Cavia porcellus 4-aminobutyrate aminotransferase, mitochondrial (ABAT) [A0A286XJ12]

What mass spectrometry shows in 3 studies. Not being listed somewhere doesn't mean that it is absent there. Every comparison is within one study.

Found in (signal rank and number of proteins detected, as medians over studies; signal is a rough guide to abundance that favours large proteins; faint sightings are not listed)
retina  rank 440 of 6600 (1 study)
cochlea  rank 510 of 1300 (1 study)
choroid  rank 2300 of 6700 (1 study)

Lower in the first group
aortic constriction plus isoproterenol heart failure vs sham control, in left ventricle free wall of guinea pig hearts: 2.3x (n=4)